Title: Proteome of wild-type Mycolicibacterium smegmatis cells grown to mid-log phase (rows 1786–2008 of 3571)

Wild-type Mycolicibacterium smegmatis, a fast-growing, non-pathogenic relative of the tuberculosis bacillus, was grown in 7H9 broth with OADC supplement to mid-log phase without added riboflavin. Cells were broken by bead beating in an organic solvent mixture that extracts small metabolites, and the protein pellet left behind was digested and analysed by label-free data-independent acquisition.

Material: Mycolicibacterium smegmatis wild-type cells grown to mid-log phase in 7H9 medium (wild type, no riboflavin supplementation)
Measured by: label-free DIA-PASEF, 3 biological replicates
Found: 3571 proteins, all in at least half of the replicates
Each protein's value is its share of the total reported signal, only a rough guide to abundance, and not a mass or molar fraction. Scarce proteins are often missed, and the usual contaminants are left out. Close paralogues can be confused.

1786. Esterase (MSMEG_3829)  93 ppm
1787. antigen 85-C (MSMEG_6396)  93 ppm
1788. nuclear transport factor 2 (NTF2) domain family protein (MSMEG_3684)  93 ppm
1789. salicylate hydroxylase (MSMEG_4641)  93 ppm
1790. Hydrolase (MSMEG_3891)  93 ppm
1791. Acetate kinase (ackA)  92 ppm
1792. Pyridoxal phosphate homeostasis protein (MSMEG_4220)  92 ppm
1793. Peptidase (MSMEG_0966)  92 ppm
1794. virulence factor Mce family protein (MSMEG_0138)  92 ppm
1795. ESX-1 secretion system protein EccCb1 (eccCb1)  92 ppm
1796. Smu12A (MSMEG_5010)  92 ppm
1797. short chain dehydrogenase (MSMEG_3994)  92 ppm
1798. pe family protein (MSMEG_6144)  92 ppm
1799. guanylate kinase (MSMEG_3051)  92 ppm
1800. GTP cyclohydrolase 1 type 2 homolog (MSMEG_4307)  92 ppm
1801. transcriptional regulator, TetR family protein (MSMEG_1565)  92 ppm
1802. periplasmic sensor signal transduction histidine kinase (MSMEG_1637)  91 ppm
1803. biphenyl-2,3-diol 1,2-dioxygenase (MSMEG_6036)  91 ppm
1804. flavohemoprotein (MSMEG_0719)  91 ppm
1805. 2-hydroxy-3-carboxy-6-oxo-7-methylocta-2, 4-dienoate decarboxylase (MSMEG_6487)  91 ppm
1806. D-beta-hydroxybutyrate dehydrogenase (MSMEG_4358)  91 ppm
1807. Uncharacterized protein (MSMEG_3937)  91 ppm
1808. conserved exported protein (MSMEG_5272)  91 ppm
1809. oxidoreductase (MSMEG_6602)  91 ppm
1810. putative conserved lipoprotein lpph (lppH)  91 ppm
1811. bifunctional wax ester synthase/acyl-CoA diacylglycerol acyltransferase (MSMEG_6322)  91 ppm
1812. Hypothetical ABC transporter permease protein YliD (MSMEG_0642)  91 ppm
1813. Peptidoglycan D,D-transpeptidase PbpA (pbpA)  91 ppm
1814. formiminoglutamate deiminase (hutF)  91 ppm
1815. transcription elongation factor GreA (MSMEG_6292)  90 ppm
1816. O-demethylpuromycin-O-methyltransferase (MSMEG_0367)  90 ppm
1817. Threonine rich protein (MSMEG_1393)  90 ppm
1818. galactose-1-phosphate uridylyltransferase (galT)  90 ppm
1819. NAD dependent epimerase/dehydratase family protein (MSMEG_5956)  89 ppm
1820. Winged helix DNA-binding domain-containing protein (MSMEG_3806)  89 ppm
1821. metallopeptidase, M24 family protein (MSMEG_3034)  89 ppm
1822. 5,10-methylenetetrahydrofolate reductase (MSMEG_6596)  89 ppm
1823. transcriptional regulator, IclR family protein, putative (MSMEG_3335)  89 ppm
1824. methyltransferase type 11 (MSMEG_5176)  89 ppm
1825. DUF1707 domain-containing protein (MSMEG_2585)  89 ppm
1826. riboflavin biosynthesis protein RibF (ribF)  89 ppm
1827. transcriptional regulator, TetR family protein (MSMEG_1397)  89 ppm
1828. sugar ABC transporter permease protein (MSMEG_5573)  89 ppm
1829. glutamine amidotransferase class-I (MSMEG_6690)  89 ppm
1830. probable enoyl-CoA hydratase (MSMEG_1048)  89 ppm
1831. putrescine transport ATP-binding protein PotG (MSMEG_0662)  88 ppm
1832. Type III pantothenate kinase (coaX)  88 ppm
1833. Propane 2-monooxygenase, reductase component (mimB)  88 ppm
1834. metallo-beta-lactamase superfamily protein, putative (MSMEG_6278)  88 ppm
1835. DUF4185 domain-containing protein (MSMEG_4360)  88 ppm
1836. NAD(P)H nitroreductase acg (MSMEG_3943)  88 ppm
1837. Transmembrane protein (MSMEG_5468)  88 ppm
1838. formamidase  88 ppm
1839. transcriptional regulator (MSMEG_3264)  88 ppm
1840. MmpS5 protein (MSMEG_3495)  88 ppm
1841. putative IclR family protein transcriptional regulator (MSMEG_2025)  87 ppm
1842. transcriptional regulator MdcY family protein (MSMEG_1995)  87 ppm
1843. antigen 85-C (MSMEG_6583)  87 ppm
1844. sodium/proline symporter (putP)  87 ppm
1845. extracellular solute-binding protein, family protein 1 (MSMEG_5145)  87 ppm
1846. 2-dehydropantoate 2-reductase (MSMEG_2919)  87 ppm
1847. 3-methyl-2-oxobutanoate hydroxymethyltransferase (panB)  87 ppm
1848. amidohydrolase (MSMEG_1702)  87 ppm
1849. amino acid ABC transporter, permease protein, 3-TM region, His/Glu/Gln/Arg/opine (MSMEG_6594)  87 ppm
1850. two-component system sensor kinase (MSMEG_2248)  87 ppm
1851. Histidine kinase (MSMEG_0934)  87 ppm
1852. amino acid ABC transporter, permease protein, 3-TM region, His/Glu/Gln/Arg/opine family protein (MSMEG_6909)  87 ppm
1853. L-carnitine dehydratase/bile acid-inducible protein F (MSMEG_1992)  87 ppm
1854. adenine deaminase (MSMEG_2465)  87 ppm
1855. 5-formyltetrahydrofolate cyclo-ligase (MSMEG_5472)  87 ppm
1856. sulfate adenylytransferase, large subunit/adenylylsulfate kinase (cysNC)  87 ppm
1857. ribonuclease Z (MSMEG_4568)  87 ppm
1858. hydride transferase 1 (MSMEG_3609)  87 ppm
1859. membrane protein (MSMEG_5644)  87 ppm
1860. FAD dependent oxidoreductase (MSMEG_0664)  87 ppm
1861. Nucleoside triphosphate pyrophosphohydrolase (mazG)  87 ppm
1862. glutaryl-CoA dehydrogenase (MSMEG_2466)  86 ppm
1863. succinate dehydrogenase (MSMEG_3657)  86 ppm
1864. sensor-type histidine kinase PrrB (MSMEG_2793)  86 ppm
1865. Four-carbon acid sugar kinase family protein (MSMEG_0897)  86 ppm
1866. cysteine desulphurase, SufS (MSMEG_4538)  86 ppm
1867. phosphoribosyltransferase (MSMEG_4215)  86 ppm
1868. dihydroxyacetone kinase, L subunit (MSMEG_2122)  86 ppm
1869. CAIB/BAIF family protein (MSMEG_2073)  86 ppm
1870. N-carbamoyl-L-amino acid amidohydrolase (MSMEG_4014)  86 ppm
1871. N-carbamoyl-L-amino acid hydrolase (MSMEG_1180)  86 ppm
1872. coenzyme A transferase, subunit A (MSMEG_6002)  86 ppm
1873. LysR family protein transcriptional regulatory protein (MSMEG_4394)  86 ppm
1874. D-ribose-binding periplasmic protein RbsB (MSMEG_4172)  86 ppm
1875. catalase KatA (katA)  86 ppm
1876. thioesterase family protein (MSMEG_0760)  86 ppm
1877. transcriptional regulatory protein (MSMEG_6731)  86 ppm
1878. formate dehydrogenase family protein accessory protein FdhD (fdhD)  85 ppm
1879. Amidinotransferase (MSMEG_1414)  85 ppm
1880. secreted peptidase (MSMEG_0247)  85 ppm
1881. carbohydrate kinase family protein (MSMEG_1573)  85 ppm
1882. transcriptional regulator, AraC family protein (MSMEG_3488)  85 ppm
1883. DNA integrity scanning protein DisA (disA)  85 ppm
1884. Phosphatidyl-myo-inositol mannosyltransferase (pimA)  85 ppm
1885. magnesium or manganese-dependent protein phosphatase (MSMEG_6131)  85 ppm
1886. monooxygenase (MSMEG_3039)  85 ppm
1887. NHL repeat protein (MSMEG_2269)  85 ppm
1888. HTH-type transcriptional regulator MSMEG_6044/MSMEI_5883 (MSMEG_6044)  85 ppm
1889. cobalamin biosynthesis protein cobIJ (MSMEG_3873)  85 ppm
1890. Uncharacterized protein (MSMEG_0563)  85 ppm
1891. GntR-family protein transcriptional regulator (MSMEG_2173)  85 ppm
1892. acyl-CoA dehydrogenase (MSMEG_2208)  85 ppm
1893. Glutamate racemase (murI)  85 ppm
1894. DUF1023 domain-containing protein (MSMEG_6381)  85 ppm
1895. Copper oxidase (MSMEG_3727)  85 ppm
1896. transcriptional regulator, GntR family protein (MSMEG_2910)  85 ppm
1897. Ribosome maturation factor RimM (rimM)  85 ppm
1898. multisubunit Na+/H+ antiporter (MSMEG_0845)  84 ppm
1899. Suppressor of fused-like domain-containing protein (MSMEG_5057)  84 ppm
1900. short chain dehydrogenase (MSMEG_4330)  84 ppm
1901. thiamine-monophosphate kinase (thiL)  84 ppm
1902. glutamyl-tRNA(Gln) amidotransferase subunit A (MSMEG_0821)  84 ppm
1903. Putative glutamate--cysteine ligase 2-1 (MSMEG_0836)  84 ppm
1904. sugar ABC transporter ATP-binding protein (MSMEG_4656)  84 ppm
1905. rrf2 family protein (putative transcriptional regulator) (MSMEG_4974)  84 ppm
1906. Sensor histidine kinase MtrB (mtrB)  84 ppm
1907. tRNA (guanine-N1)-methyltransferase (trmD)  84 ppm
1908. Transcriptional regulator (MSMEG_5120)  84 ppm
1909. Condensation domain protein (MSMEG_0409)  84 ppm
1910. short chain dehydrogenase (MSMEG_5999)  84 ppm
1911. 3-carboxy-cis,cis-muconate cycloisomerase (pcaB)  84 ppm
1912. hydrolase, alpha/beta fold family protein (MSMEG_1352)  84 ppm
1913. Uncharacterized protein (MSMEG_6430)  84 ppm
1914. SnoaL-like domain-containing protein (MSMEG_1434)  84 ppm
1915. Lipoprotein signal peptidase (lspA)  84 ppm
1916. putative transcriptional regulator (MSMEG_5032)  83 ppm
1917. 3-oxoacyl-[acyl-carrier-protein] reductase (MSMEG_5858)  83 ppm
1918. tena/thi-4 family protein (MSMEG_3478)  83 ppm
1919. rhodanese-like domain protein (MSMEG_6425)  83 ppm
1920. Putative S-adenosyl-L-methionine-dependent methyltransferase MSMEG_1479/MSMEI_1443 (MSMEG_1479)  83 ppm
1921. GntR-family protein transcriptional regulator (MSMEG_1043)  83 ppm
1922. estradiol 17-beta-dehydrogenase 8 (MSMEG_3112)  83 ppm
1923. nitrilotriacetate monooxygenase component A (MSMEG_4085)  83 ppm
1924. glycerol dehydratase large subunit (MSMEG_1547)  83 ppm
1925. ATP-binding protein (MSMEG_6593)  83 ppm
1926. 2-Nitropropane dioxygenase (MSMEG_5182)  83 ppm
1927. cobalamin synthesis protein (MSMEG_1123)  83 ppm
1928. repressor protein (MSMEG_3319)  82 ppm
1929. RelA/SpoT domain-containing protein (MSMEG_5849)  82 ppm
1930. Secreted protein (MSMEG_2983)  82 ppm
1931. Deoxyguanosinetriphosphate triphosphohydrolase-like protein (dgt)  82 ppm
1932. Methyltransferase (MSMEG_4739)  82 ppm
1933. phosphoribosylglycinamide formyltransferase (purN)  82 ppm
1934. ammonium transporter (amt)  82 ppm
1935. DNA-binding response regulator, LuxR family protein (MSMEG_3240)  82 ppm
1936. DNA-binding protein (MSMEG_5685)  82 ppm
1937. primosomal protein N' (priA)  82 ppm
1938. glutamate dehydrogenase (MSMEG_5442)  82 ppm
1939. EthD domain-containing protein (MSMEG_3569)  82 ppm
1940. glyoxylate reductase (MSMEG_2550)  82 ppm
1941. glutamyl-tRNA(Gln) amidotransferase subunit A (MSMEG_3970)  82 ppm
1942. Lhr helicase/ probable uracil glycosylase (lhr)  82 ppm
1943. putative DNA-binding protein (MSMEG_6290)  82 ppm
1944. multisubunit Na+/H+ antiporter, G subunit (MSMEG_0843)  82 ppm
1945. CsbD-like domain-containing protein (MSMEG_1770)  82 ppm
1946. cytochrome aa3 controlling protein (MSMEG_3117)  82 ppm
1947. Uncharacterized protein (MSMEG_0240)  82 ppm
1948. peptidase, M48 family protein (MSMEG_3476)  82 ppm
1949. Peptidase C39-like domain-containing protein (MSMEG_6497)  82 ppm
1950. Uncharacterized protein (MSMEG_4282)  82 ppm
1951. Mucin (MSMEG_4399)  81 ppm
1952. Peptidase S9 prolyl oligopeptidase catalytic domain-containing protein (MSMEG_2381)  81 ppm
1953. Alpha-(1->3)-arabinofuranosyltransferase (aftD)  81 ppm
1954. cysteine desulfurase IscS (iscS)  81 ppm
1955. L-xylulose reductase (MSMEG_3262)  81 ppm
1956. precorrin-3B synthase (cobG)  81 ppm
1957. transcriptional regulator, MarR family protein (MSMEG_0296)  81 ppm
1958. possible conserved integral membrane protein (MSMEG_4241)  81 ppm
1959. Lumazine-binding protein (MSMEG_0767)  81 ppm
1960. dihydrokaempferol 4-reductase (MSMEG_6563)  81 ppm
1961. NADP-dependent fatty aldehyde dehydrogenase (MSMEG_6134)  81 ppm
1962. GCN5-related N-acetyltransferase (MSMEG_5221)  81 ppm
1963. hydrolase, NUDIX family protein (MSMEG_0790)  81 ppm
1964. thymidylate kinase (MSMEG_1873)  81 ppm
1965. ABC-type transport system ATP-binding protein I (MSMEG_1217)  81 ppm
1966. Uncharacterized protein (MSMEG_6411)  81 ppm
1967. amidohydrolase 3 (MSMEG_3861)  81 ppm
1968. serine/threonine-protein kinase PknE, putative (MSMEG_1215)  81 ppm
1969. acyl-CoA synthase (MSMEG_1982)  81 ppm
1970. ABC transporter ATP-binding protein (MSMEG_6802)  80 ppm
1971. transcriptional regulator (MSMEG_0321)  80 ppm
1972. RNA polymerase ECF-type sigma factor (MSMEG_1418)  80 ppm
1973. transcriptional regulator (MSMEG_1178)  80 ppm
1974. haloacetate dehalogenase H-1 (MSMEG_1984)  80 ppm
1975. secreted protein (MSMEG_6815)  80 ppm
1976. flavin-containing monooxygenase FMO (MSMEG_5022)  80 ppm
1977. Ribosomal RNA small subunit methyltransferase E (MSMEG_4502)  80 ppm
1978. virulence factor Mce family protein (MSMEG_5898)  80 ppm
1979. alkanesulfonate monooxygenase family protein (MSMEG_2651)  80 ppm
1980. short-chain dehydrogenase/reductase SDR (MSMEG_1760)  80 ppm
1981. 23s ribosomal RNA methyltransferase (MSMEG_5687)  80 ppm
1982. ABC transporter, quaternary amine uptake transporter (QAT) family protein, substrate-binding protein (MSMEG_5054)  80 ppm
1983. MaoC like domain protein (MSMEG_1993)  79 ppm
1984. DUF3109 family protein (MSMEG_0938)  79 ppm
1985. haloacid dehalogenase, type II (dehII)  79 ppm
1986. putative rhamnose catabolism operon transcriptional regulator (MSMEG_0592)  79 ppm
1987. Medium/long-chain-fatty-acid--CoA/3-oxocholest-4-en-26-oate--CoA ligase (fadD19)  79 ppm
1988. 1D-myo-inositol 2-acetamido-2-deoxy-alpha-D-glucopyranoside deacetylase (mshB)  79 ppm
1989. transcriptional regulator, PadR family protein (MSMEG_6903)  79 ppm
1990. CBS domain protein (MSMEG_3638)  79 ppm
1991. Alpha-(1->3)-arabinofuranosyltransferase (aftC)  79 ppm
1992. transcriptional regulator, GntR family protein (MSMEG_4057)  79 ppm
1993. exodeoxyribonuclease VII, large subunit (xseA)  79 ppm
1994. flavin-type hydroxylase (MSMEG_2252)  79 ppm
1995. hydrolase, alpha/beta fold family protein (MSMEG_5209)  79 ppm
1996. putative oxidoreductase YdbC (MSMEG_4686)  79 ppm
1997. Lysylphosphatidylglycerol biosynthesis bifunctional protein LysX (lysX)  79 ppm
1998. Mycothiol-dependent maleylpyruvate isomerase metal-binding domain-containing protein (MSMEG_5677)  79 ppm
1999. rhamnulose-1-phosphate aldolase/alcohol dehydrogenase (rhaD)  78 ppm
2000. LppK protein (MSMEG_3904)  78 ppm
2001. aldehyde dehydrogenase family protein (MSMEG_0309)  78 ppm
2002. Patatin (MSMEG_5284)  78 ppm
2003. mycobacterial family protein 11 protein (MSMEG_2850)  78 ppm
2004. DNA-binding protein (MSMEG_3121)  78 ppm
2005. Luciferase-like domain-containing protein (MSMEG_4967)  78 ppm
2006. LpqT protein (MSMEG_5429)  78 ppm
2007. Uncharacterized protein (MSMEG_1194)  78 ppm
2008. Formamidase (MSMEG_0484)  78 ppm